Proteins of the interfascicular matrix in fetal horse superficial digital flexor tendon (1 to 186 of 372)

In tendon, the interfascicular matrix (IFM) is a looser, more cellular and less collagenous material that binds the collagen fascicles together and lets them slide past one another. It was laser-microdissected from frozen sections of fetal horse superficial digital flexor tendon (6–9 months of gestation) and analysed by label-free mass spectrometry.

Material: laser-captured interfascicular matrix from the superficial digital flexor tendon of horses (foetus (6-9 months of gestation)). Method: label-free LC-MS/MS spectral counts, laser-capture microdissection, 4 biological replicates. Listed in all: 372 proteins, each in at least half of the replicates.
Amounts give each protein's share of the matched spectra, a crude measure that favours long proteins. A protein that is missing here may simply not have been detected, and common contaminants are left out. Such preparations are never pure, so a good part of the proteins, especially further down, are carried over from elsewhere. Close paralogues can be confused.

  COL1A1 – Collagen type I alpha 1 chain [A0A9L0RB71] — 34000 ppm
  VIM – Vimentin [F7B5C4] — 33000 ppm
  COL6A3 – Collagen alpha-3(VI) chain [A0A5F5PTP6] — 33000 ppm
  ALB – Albumin [P35747] — 25000 ppm
  COL14A1 – Collagen alpha-1(XIV) chain [A0A9L0RD15] — 23000 ppm
  LMNA – Prelamin-A/C [A0A9L0RWC4] — 22000 ppm
  AHNAK – AHNAK nucleoprotein [A0A3Q2HJF2] — 22000 ppm
  COL12A1 – Collagen alpha-1(XII) chain [A0A3Q2HPX3] — 22000 ppm
  MYH9 – Myosin-9 [F6X485] — 20000 ppm
  ACTA2 – Actin alpha 2, smooth muscle [A0A3Q2GRY2] — 18000 ppm
  FLNA – Filamin A [F7BH02] — 18000 ppm
  PLEC – Plectin [A0A9L0RSR0] — 16000 ppm
  ANXA2 – Annexin [A0A9L0RJG1] — 15000 ppm
  FBN1 – Fibrillin-1 [F7CKI7] — 14000 ppm
  COL1A2 – Collagen type I alpha 2 chain [F6RTI8] — 14000 ppm
  AFP – Alpha-fetoprotein [P49066] — 13000 ppm
  TF – Serotransferrin [P27425] — 10000 ppm
  SPTAN1 – Spectrin alpha chain, non-erythrocytic 1 [A0A3Q2LB26] — 9500 ppm
  HSPG2 – Basement membrane-specific heparan sulfate proteoglycan core protein [F7DMY7] — 9400 ppm
  COL6A2 – Collagen alpha-2(VI) chain [A0A9L0T114] — 8900 ppm
  ANXA1 – Annexin A1 [Q8HZM6] — 8400 ppm
  ACTB – Actin, cytoplasmic 1 [P60708] — 8200 ppm
  DCN – Decorin [O46542] — 7600 ppm
  TUBA1A – Tubulin alpha chain [A0A3Q2GY21] — 7500 ppm
  HBB – Hemoglobin subunit beta [P02062] — 7300 ppm
  P4HB – Protein disulfide-isomerase [A0A9L0RNA6] — 7200 ppm
  ANXA5 – Annexin [A0A3Q2I5B6] — 6900 ppm
  A0A9L0RSJ9 – Histone H4 — 6900 ppm
  COL6A1 – Collagen alpha-1(VI) chain [A0A3Q2KM06] — 6800 ppm
  CKAP4 – Cytoskeleton associated protein 4 [F6VUR4] — 6600 ppm
  H2AC8 – Histone H2B [A0A9L0R2L2] — 6600 ppm
  ACTN4 – F-actin cross-linking protein [A0A3Q2I5S8] — 6300 ppm
  MYH10 – Myosin-10 [A0A9L0SC87] — 6200 ppm, detected in 3 of 4
  POSTN – Periostin [F6Y0G5] — 6100 ppm, detected in 3 of 4
  EEF1A1 – Elongation factor 1-alpha 1 [A2Q0Z0] — 6100 ppm
  HSPA1B – Heat shock protein family A (Hsp70) member 1B [A0A3Q2H231] — 6100 ppm
  TPM4 – Tropomyosin alpha-4 chain [P02561] — 6100 ppm
  VCL – Vinculin [A0A9L0RX02] — 5800 ppm
  TUBB2A – Tubulin beta chain [A0A9R1SR95] — 5800 ppm, detected in 3 of 4
  GSN – Gelsolin [Q28372] — 5700 ppm
  SPTBN1 – Spectrin beta chain [F6UM00] — 5700 ppm
  MSN – Moesin [A0A3Q2HM18] — 5700 ppm
  ENO1 – phosphopyruvate hydratase [A0A3Q2IEM4] — 5500 ppm
  PRDX1 – Peroxiredoxin-1 [F6S6J4] — 5300 ppm
  FN1 – Fibronectin [Q28377] — 5000 ppm
  HSP90AB1 – Heat shock protein HSP 90-beta [Q9GKX8] — 4900 ppm
  A0A1S6YBX5 – Galectin — 4800 ppm
  HBA – Hemoglobin subunit alpha [P01958] — 4800 ppm
  HSPA8 – Heat shock cognate 71 kDa protein [A2Q0Z1] — 4800 ppm
  DPYSL2 – Dihydropyrimidinase-related protein 2 [A0A9L0SPS8] — 4700 ppm
  PDIA3 – Protein disulfide-isomerase [A0A9L0SBW6] — 4600 ppm
  ANXA6 – Annexin [F6W787] — 4500 ppm
  CAVIN1 – Caveolae associated protein 1 [F7CS30] — 4400 ppm
  LMNB2 – Lamin-B2 [A0A3Q2HU54] — 4200 ppm
  FBLN5 – Fibulin-5 [A0A3Q2HNH8] — 4000 ppm
  MYH11 – Myosin-11 [A0A5F5PQB1] — 4000 ppm
  ATP5F1A – ATP synthase subunit alpha [F6XUJ2] — 4000 ppm
  HSPB1 – Heat shock protein beta-1 [A0A3Q2GTN6] — 4000 ppm
  DES – Desmin [A0A3Q2H6B4] — 3900 ppm, detected in 3 of 4
  LAMC1 – Laminin subunit gamma-1 [F7CV04] — 3800 ppm
  HNRNPA2B1 – Heterogeneous nuclear ribonucleoproteins A2/B1 [A0A3Q2L4I4] — 3800 ppm
  FLNB – Filamin B [A0A5F5PVA4] — 3600 ppm, detected in 3 of 4
  MYL6 – Myosin light polypeptide 6 [A0A3Q2LC54] — 3600 ppm
  H3-3B – Histone H3 [A0A9R1SHG0] — 3500 ppm
  SERPINH1 – Serpin H1 [F6PWV8] — 3500 ppm
  CALD1 – Caldesmon 1 [A0A3Q2I686] — 3400 ppm
  AHSG – Alpha-2-HS-glycoprotein [A0A5F5Q0V8] — 3400 ppm
  H1-4 – H1.4 linker histone, cluster member [A0A3Q2GXE1] — 3400 ppm
  HSP90B1 – Endoplasmin [A0A9L0T291] — 3400 ppm
  RPS3 – Small ribosomal subunit protein uS3 [F7BA94] — 3400 ppm
  DPYSL3 – Dihydropyrimidinase like 3 [A0A9L0SCI0] — 3300 ppm, detected in 3 of 4
  PKM – Pyruvate kinase [A0A3Q2I196] — 3300 ppm
  CLTC – Clathrin heavy chain [A0A3Q2GYQ4] — 3300 ppm
  GAPDH – Glyceraldehyde-3-phosphate dehydrogenase [F6YV40] — 3200 ppm
  YWHAB – Tyrosine 3-monooxygenase/tryptophan 5-monooxygenase activation protein beta [A0A9L0RLM0] — 3100 ppm
  K9K429 – 78 kDa glucose-regulated protein-like protein — 3100 ppm
  HNRNPK – Heterogeneous nuclear ribonucleoprotein K [F6Q4Q1] — 3100 ppm
  TPI1 – Triosephosphate isomerase [F6TZS9] — 3100 ppm
  H1-5 – H1.5 linker histone, cluster member [A0A9L0T952] — 3000 ppm
  RACK1 – Small ribosomal subunit protein RACK1 [F7AWX3] — 3000 ppm
  UBB – Polyubiquitin-B [Q8MKD1] — 3000 ppm
  SERPINF1 – Serpin family F member 1 [A0A9L0TIY3] — 3000 ppm
  A0A9L0RBQ7 – Calreticulin — 3000 ppm
  EEF2 – Elongation factor 2 [A0A3Q2IB08] — 3000 ppm
  NCL – Nucleolin [F6X3K0] — 3000 ppm
  LMNB1 – Lamin-B1 [F6UCU8] — 2900 ppm
  PPIA – Peptidyl-prolyl cis-trans isomerase [F6X6A6] — 2900 ppm, detected in 3 of 4
  H1-0 – Histone H1.0 [A0A3Q2I5B1] — 2800 ppm
  PPIB – Peptidyl-prolyl cis-trans isomerase B [F6X2E1] — 2800 ppm
  MYO1C – Unconventional myosin-Ic [A0A9L0RPC6] — 2800 ppm
  LUM – Lumican [A0A9L0T021] — 2700 ppm
  HNRNPU – Heterogeneous nuclear ribonucleoprotein U [A0A9L0RMH2] — 2600 ppm, detected in 3 of 4
  FGG – Fibrinogen gamma chain [F6W2Y1] — 2500 ppm
  OGN – Mimecan [F6PVJ6] — 2500 ppm
  ATP5F1B – H(+)-transporting two-sector ATPase [A0A9L0TKA3] — 2500 ppm, detected in 3 of 4
  HSP90AA1 – Heat shock protein HSP 90-alpha [Q9GKX7] — 2400 ppm
  RPSA – Small ribosomal subunit protein uS2 [B8K1X7] — 2400 ppm
  H2AC5 – Histone H2A [A0A3Q2HUU3] — 2400 ppm
  COL18A1 – Collagen alpha-1(XVIII) chain [F6XNR9] — 2400 ppm
  BGN – Biglycan [O46403] — 2400 ppm
  SEPTIN7 – Septin [A0A9L0TQH4] — 2300 ppm
  IQGAP1 – Ras GTPase-activating-like protein IQGAP1 [A0A3Q2HXB2] — 2300 ppm
  IGF2R – Cation-independent mannose-6-phosphate receptor [F6VWA8] — 2300 ppm, detected in 3 of 4
  ALDOA – Fructose-bisphosphate aldolase [A0A3Q2L254] — 2300 ppm
  TAGLN2 – Transgelin [F6QXN5] — 2300 ppm
  NID1 – Nidogen-1 [F6XH19] — 2200 ppm, detected in 3 of 4
  HNRNPA1 – Heteroous nuclear ribonucleoprotein A1 [F6YZ44] — 2200 ppm
  LDHA – L-lactate dehydrogenase [A0A9L0S7B8] — 2200 ppm
  TUBB4A – Tubulin beta chain [F7BHV8] — 2200 ppm, detected in 3 of 4
  A0A3Q2HKL5 – Calmodulin 1 — 2200 ppm
  A2M – Alpha-2-macroglobulin [F6RI47] — 2200 ppm, detected in 3 of 4
  PFN1 – Profilin [F6UJ33] — 2200 ppm, detected in 3 of 4
  TLN1 – Talin 1 [A0A9L0T6A2] — 2200 ppm, detected in 2 of 4
  SERPINA1 – Serpin family A member 1 [A0A5F5PRE7] — 2200 ppm, detected in 3 of 4
  FMOD – Fibromodulin [A0A9L0QXV6] — 2200 ppm
  PDIA6 – Protein disulfide-isomerase A6 [A0A9L0RAL3] — 2000 ppm
  RPS3A – Small ribosomal subunit protein eS1 [F6Z1Z7] — 2000 ppm
  TAGLN – Transgelin [A0A9L0THL3] — 2000 ppm, detected in 3 of 4
  RPS9 – Small ribosomal subunit protein uS4 [A0A9L0RA62] — 2000 ppm
  FBN2 – Fibrillin-2 [F6ZXJ2] — 2000 ppm, detected in 3 of 4
  S100A11 – Protein S100 [F7BND9] — 2000 ppm
  ANXA3 – Annexin [A0A9L0RNG0] — 2000 ppm
  RPS11 – Ribosomal protein S11 [F7DU34] — 2000 ppm
  MDH2 – Malate dehydrogenase [F6TYW4] — 2000 ppm, detected in 3 of 4
  NID2 – Nidogen 2 [F6VYL1] — 2000 ppm, detected in 3 of 4
  SEPTIN2 – Septin [A0A9L0R6Y1] — 2000 ppm
  LAMA4 – Laminin subunit alpha-4 [F6ZDJ2] — 2000 ppm, detected in 3 of 4
  KERA – Keratocan [A0A9L0T7N8] — 2000 ppm
  YWHAZ – Tyrosine 3-monooxygenase/tryptophan 5-monooxygenase activation protein zeta [A0A9L0SRR1] — 1800 ppm
  VCP – Transitional endoplasmic reticulum ATPase [A0A3Q2HWP9] — 1800 ppm, detected in 3 of 4
  HSPD1 – 60 kDa heat shock protein, mitochondrial [A0A9L0S8L8] — 1800 ppm
  ITGB1 – Integrin beta [A0A9L0TG92] — 1800 ppm, detected in 3 of 4
  LAMB2 – Laminin subunit beta 2 [F7BK38] — 1800 ppm
  ANXA4 – Annexin [F6S9R7] — 1800 ppm
  CRABP1 – Cellular retinoic acid binding protein 1 [A0A3Q2H507] — 1800 ppm
  RPL3 – Large ribosomal subunit protein uL3 [F6UUX5] — 1800 ppm
  PCOLCE – Procollagen C-endopeptidase enhancer [F6WZ69] — 1800 ppm, detected in 3 of 4
  RPS8 – 40S ribosomal protein S8 [F7DW15] — 1800 ppm, detected in 3 of 4
  CFL1 – Cofilin 1 [F7DXG8] — 1800 ppm
  GLUD1 – Glutamate dehydrogenase 1, mitochondrial [A0A9L0TIU4] — 1700 ppm, detected in 3 of 4
  KCTD12 – Potassium channel tetramerization domain containing 12 [A0A5F5PZS2] — 1700 ppm, detected in 3 of 4
  RAB1A – small monomeric GTPase [A0A3Q2KRL5] — 1600 ppm
  LOC100072592 – Purine nucleoside phosphorylase [A0A9L0SGN6] — 1600 ppm
  ST13 – ST13 Hsp70 interacting protein [F6W9B1] — 1600 ppm
  MYL12A – Myosin light chain 12A [F6YAZ9] — 1600 ppm
  ADID – Adiponectin D [A0A9R1SF53] — 1600 ppm
  PEBP1 – Phosphatidylethanolamine-binding protein 1 [A0A9L0SYJ1] — 1600 ppm
  CAV1 – Caveolin-1 [Q2QLB0] — 1600 ppm
  HNRNPD – Heterogeneous nuclear ribonucleoprotein D0 [F6Z0C6] — 1600 ppm
  APOH – Beta-2-glycoprotein 1 [F6Z041] — 1600 ppm
  MDH1 – Malate dehydrogenase [A0A9L0S5Z4] — 1600 ppm
  RAN – GTP-binding nuclear protein Ran [A0A3Q2HC57] — 1600 ppm
  F6T7X3 – Amine oxidase — 1600 ppm
  HP1BP3 – Heterochromatin protein 1-binding protein 3 [A0A9L0SJG6] — 1500 ppm
  RHOA – Ras homolog family member A [A0A3Q2HPM2] — 1500 ppm
  RPL18 – Ribosomal protein L18 [A0A5F5Q4U9] — 1500 ppm
  CAP1 – Adenylyl cyclase-associated protein [F6SRP7] — 1500 ppm, detected in 3 of 4
  RPL15 – Ribosomal protein L15 [F6RMA4] — 1500 ppm
  SYNCRIP – Synaptotagmin binding cytoplasmic RNA interacting protein [A0A3Q2H857] — 1500 ppm
  HNRNPM – Heterogeneous nuclear ribonucleoprotein M [A0A9L0T5R9] — 1500 ppm, detected in 3 of 4
  LASP1 – LIM and SH3 domain protein 1 [A0A3Q2HWA0] — 1400 ppm, detected in 3 of 4
  O97641 – Fibrinogen A-alpha chain — 1400 ppm
  H2BC26 – Histone H2B [A0A9L0RF83] — 1400 ppm
  RPL10A – Ribosomal protein [A0A9L0TBX2] — 1400 ppm
  SERPINC1 – Antithrombin-III [A0A9L0S3J2] — 1400 ppm
  DDX39A – Spliceosome RNA helicase DDX39B [A0A3Q2HBP7] — 1400 ppm
  COL21A1 – Collagen alpha-1(XXI) chain [F6S2J9] — 1400 ppm
  NPM1 – Nucleophosmin [F6X9D3] — 1400 ppm
  RAB11A – small monomeric GTPase [K9KCI9] — 1400 ppm, detected in 3 of 4
  APOA1 – Apolipoprotein A-I [A0A9L0RR06] — 1400 ppm, detected in 3 of 4
  THY1 – Thy-1 membrane glycoprotein [A0A9L0TJ45] — 1300 ppm, detected in 3 of 4
  RCN1 – Reticulocalbin-1 [A0A5F5PIC6] — 1300 ppm
  EHD2 – EH domain containing 2 [A0A9L0RQ67] — 1300 ppm, detected in 3 of 4
  RPN2 – Dolichyl-diphosphooligosaccharide--protein glycosyltransferase subunit 2 [A0A3Q2HJG0] — 1300 ppm
  LOC100051754 – Prothymosin alpha [A0A3Q2H613] — 1300 ppm
  MACROH2A1 – MacroH2A.1 histone [A0A3Q2HWE7] — 1300 ppm, detected in 3 of 4
  RCN3 – Reticulocalbin-3 [F6Q6A8] — 1300 ppm, detected in 3 of 4
  DPT – Dermatopontin [A0A9L0S6U9] — 1300 ppm
  DYNC1H1 – Cytoplasmic dynein 1 heavy chain 1 [A0A9L0TRH1] — 1300 ppm, detected in 3 of 4
  FBLN1 – Fibulin-1 [A0A3Q2GXX5] — 1300 ppm, detected in 3 of 4
  RPL23 – Large ribosomal subunit protein uL14 [A0A3Q2LDJ2] — 1300 ppm
  RPL27 – 60S ribosomal protein L27 [F7D8K7] — 1300 ppm
  LOC100059021 – Large ribosomal subunit protein uL11 [F6Z421] — 1200 ppm, detected in 3 of 4
  DDX17 – RNA helicase [A0A3Q2H9C5] — 1200 ppm, detected in 3 of 4
  GRP78 – 78 kDa glucose-regulated protein [Q9N1V8] — 1200 ppm, detected in 3 of 4
  TGFBI – Transforming growth factor-beta-induced protein ig-h3 [F6UMQ4] — 1200 ppm, detected in 3 of 4

Besides collagens I, VI, XII and XIV, many cytoskeletal and cell-associated proteins rank high (vimentin, lamin A/C, AHNAK, myosin-9, filamin A, plectin, spectrins), in keeping with a cell-rich compartment. Fibrillin-1 and the basement-membrane proteoglycan perlecan also feature, and albumin, haemoglobins and alpha-fetoprotein reflect blood in the tissue.